## PA2162 – Probable glycosyl hydrolase, Pseudomonas aeruginosa [Q9I1V3]

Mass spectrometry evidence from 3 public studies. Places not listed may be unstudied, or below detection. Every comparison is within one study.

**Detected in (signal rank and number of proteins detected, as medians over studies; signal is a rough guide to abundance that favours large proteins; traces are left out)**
- cultured cells [#2200 of 3800 (1 study)]

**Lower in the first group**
- oxaborole-resistant mutant 11 vs wild type [Pseudomonas aeruginosa cultured in LB medium to early stationary phase]: 2.2-fold (n=4)

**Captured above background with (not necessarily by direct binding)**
- heme probe IW28 vs DMSO [probe-labelled, biotin-enriched proteins from Pseudomonas aeruginosa PAO1 cells]: 2-fold (n=4)